== Proteome response of human HEK293T cells to 0.2 mM cobalt chloride for 24 h ==

Cobalt chloride is a chemical hypoxia mimetic: cobalt ions inhibit the prolyl hydroxylases that normally mark HIF-alpha subunits for degradation, so hypoxia-inducible transcription is switched on in normal oxygen. Cobalt also causes oxidative stress. HEK293T cells were exposed to 0.2 mM cobalt chloride for 24 h and compared with untreated cells by label-free whole-proteome measurement. The study used this treatment to raise cellular L-2-hydroxyglutarate, which accumulates under hypoxia.

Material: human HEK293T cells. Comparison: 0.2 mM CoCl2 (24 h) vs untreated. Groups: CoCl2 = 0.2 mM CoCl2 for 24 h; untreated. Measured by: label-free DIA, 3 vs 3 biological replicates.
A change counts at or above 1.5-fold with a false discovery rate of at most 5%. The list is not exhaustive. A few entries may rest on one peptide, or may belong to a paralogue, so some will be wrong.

Of 6278 proteins tested, 22 were higher and 19 lower in “CoCl2” than in “untreated”.

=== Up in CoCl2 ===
HMOX1, Heme oxygenase 1  4.8×, 3/3 agree
LRRC58, Leucine-rich repeat-containing protein 58  3.1×, 3/3 agree
CFAP298, Cilia- and flagella-associated protein 298  2.5×, 3/3 agree
AKIRIN2, Akirin-2  2.2×, 3/3 agree
NFKBIB, NF-kappa-B inhibitor beta  2.1×, 3/3 agree
SRXN1, Sulfiredoxin-1  2.1×, 3/3 agree
EIF4EBP1, Eukaryotic translation initiation factor 4E-binding protein 1  1.9×, 3/3 agree
NDRG1, Protein NDRG1  1.8×, 3/3 agree
TXNRD1, Thioredoxin reductase 1, cytoplasmic  1.7×, 3/3 agree
MLLT11, Protein AF1q  1.6×, 3/3 agree
UBE2S, Ubiquitin-conjugating enzyme E2 S  1.6×, 3/3 agree
TXN, Thioredoxin  1.6×, 3/3 agree
MAPK10, Mitogen-activated protein kinase  1.6×, 3/3 agree
SKP1, S-phase kinase-associated protein 1  1.5×, 3/3 agree
PSAT1, Phosphoserine aminotransferase  1.5×, 3/3 agree
SLC3A2, Amino acid transporter heavy chain SLC3A2  1.5×, 3/3 agree
UFM1, Ubiquitin-fold modifier 1  1.5×, 3/3 agree
FTL, Ferritin light chain  1.5×, 3/3 agree
GCLM, Glutamate--cysteine ligase regulatory subunit  1.5×, 3/3 agree
EIF1AD, Probable RNA-binding protein EIF1AD  1.5×, 3/3 agree
ASNS, Asparagine synthetase [glutamine-hydrolyzing]  1.5×, 3/3 agree
ALDOA, Fructose-bisphosphate aldolase A  1.5×, 3/3 agree

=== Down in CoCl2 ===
STXBP2, Syntaxin-binding protein 2  2×, 3/3 agree
COL4A2, Collagen alpha-2(IV) chain  1.9×, 3/3 agree
MT1X, Metallothionein-1X  1.9×, 3/3 agree
RAC2, Ras-related C3 botulinum toxin substrate 2  1.9×, 2/2 agree
HMGCR, 3-hydroxy-3-methylglutaryl-coenzyme A reductase  1.8×, 3/3 agree
UQCC6, Ubiquinol-cytochrome c reductase complex assembly factor 6  1.8×, 3/3 agree
H2BK1, Histone H2B type 2-K1  1.7×, 3/3 agree
ZNF512B, Zinc finger protein 512B  1.7×, 3/3 agree
FBXL20, F-box/LRR-repeat protein 20  1.7×, 2/2 agree
ADAM17, Disintegrin and metalloproteinase domain-containing protein 17  1.7×, 3/3 agree
TPST2, Protein-tyrosine sulfotransferase 2  1.7×, 3/3 agree
MELTF, Melanotransferrin  1.7×, 3/3 agree
FBXO45, F-box/SPRY domain-containing protein 1  1.6×, 3/3 agree
NDFIP2, NEDD4 family-interacting protein 2  1.6×, 3/3 agree
CHID1, Chitinase domain-containing protein 1  1.6×, 3/3 agree
SMARCD3, SWI/SNF-related matrix-associated actin-dependent regulator of chromatin subfamily D member 3  1.6×, 3/3 agree
MAU2, MAU2 chromatid cohesion factor homolog  1.6×, 3/3 agree
PTEN, Phosphatidylinositol 3,4,5-trisphosphate 3-phosphatase and dual-specificity protein phosphatase PTEN  1.6×, 3/3 agree
RAB11A, Ras-related protein Rab-11A  1.5×, 3/3 agree

Heme oxygenase 1 rises most strongly (4.8-fold), alongside other antioxidant and NRF2-type targets such as sulfiredoxin-1, thioredoxin reductase 1, thioredoxin and GCLM, consistent with cobalt-induced oxidative stress. NDRG1, a classic hypoxia-inducible protein, and aldolase A increase as expected from HIF activation, and asparagine synthetase and PSAT1 point to an amino-acid stress response. Overall the proteome changes little: 45 of 6278 proteins pass the test.